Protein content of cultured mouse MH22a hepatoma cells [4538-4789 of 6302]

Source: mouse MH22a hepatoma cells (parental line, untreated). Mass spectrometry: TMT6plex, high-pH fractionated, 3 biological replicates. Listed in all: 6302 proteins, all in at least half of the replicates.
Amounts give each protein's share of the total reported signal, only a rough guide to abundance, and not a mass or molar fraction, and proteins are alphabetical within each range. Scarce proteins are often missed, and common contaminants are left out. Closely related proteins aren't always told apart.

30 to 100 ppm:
Aldh3a1
Alg9
Aox1
Ap1s1
App
Arfip2
Arhgap9
Arrb1
Arsa
Bax
Bcl10
Bcl2l11
Bin3
Cabin1
Casz1
Cbll1
Cbx2
Cbx4
Ccdc137
Ccdc22
Ccdc66
Ccdc88c
Cda
Cdk19
Cers5
Cfap36
Chka
Ciao1
Clpp
Cpsf4
Crybg3
Csnk1g3
Ddrgk1
Def6
Dhrs13
Dnajc25
Dnmbp
Dus3l
Dynll2
Eeig1
Eml1
Erlin1
Fahd2a
Fam133b
Fam234a
Fam98a
Fhip2a
Flcn
Galk2
Gatb
Gcfc2
Ghdc
Gins1
Glipr2
Gltp
Gm29394
Gnpnat1
Golph3l
Gpatch11
Gstz1
Hgh1
Hmg20a
Hook2
Hsd17b11
Hspa13
Ip6k1
Jade3
Jag1
Kansl1
Katna1
Kbtbd2
Klhl20
Klhl22
Klhl25
Klhl9
Ldah
Lemd2
Lgals9
Limd1
Lipe
Lrrc42
Malt1
Mat2b
Mbd3
Mblac1
Mcrs1
Med17
Med18
Mff
Mical3
Misp
Mlycd
Mnd1
Mrpl15
Mrps14
Msl1
Mterf3
Myd88
Naa40
Ndufaf2
Neu1
Nfatc3
Nfil3
Nfu1
Noa1
Noct
Nol4l
Nop16
Npc1
Nsun6
Ociad1
Ogfod1
Osbpl10
Pak4
Pcbd1
Pcbp2
Phc2
Pign
Plscr3
Ppp2r3a
Pqbp1
Prps2
Q5XFZ0
Q8BN57
Rab34
Rab5b
Rabac1
Rad9a
Rb1
Rbms2
Reep3
Rp2
Rragb
Rrp36
Rsrc2
Sap30bp
Shb
Sirt7
Slc22a23
Slc39a14
Slc7a1
Slc9a6
Smarcd2
Smpdl3b
Snx14
Spice1
Spry2
Stat5b
Steap2
Ston2
Stra6
Stx8
Stxbp5
Synj2bp
Tbc1d10a
Terf1
Tfpt
Timm23
Tmem11
Tmem131
Tnfrsf26
Trmu
Trnau1ap
Ttc33
Uba5
Uri1
Usp25
Vma21
Vrk3
Wars2
Wbscr16
Wdr73
Ywhab
Zbtb1
Zeb1
Zfp36l2
Zfp869
Zfp91
Zfpm1
Zfyve1
Zrsr2

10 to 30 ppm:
Aasdhppt
Abcb10
Aggf1
Alg6
Alkbh8
Ap2s1
Asf1a
Banp
Brwd1
Cbs
Cc2d1a
Ccs
Cdkn1a
Cep192
Cnot7
Ctnnd1
Ctu2
D030056L22Rik
Ddx19b
Dnajc1
Eci1
Eif4a2
Eno2
Ephb3
Eps8
Fam210a
Focad
Gabpb2
Hmces
Inpp5a
Itpa
Kank1
Kiaa0319l
Kifc5b
Mapk8ip3
Marcksl1
Mavs
Mbtd1
Med25
Miga2
Mkrn2
Mllt3
Mrpl16
Mthfsd
Nacc1
Ngly1
Nop9
Pcbp4
Pias1
Pitpnm1
Pptc7
Qki
Rbpms2
Rps6kb2
Sat2
Sgms1
Slain2
Slc25a25
Slc25a46
Src
Strip1
Suco
Swi5
Tada2b
Tdp2
Tex30
Tmem186
Tmtc4
Tsen54
Unk
Znf639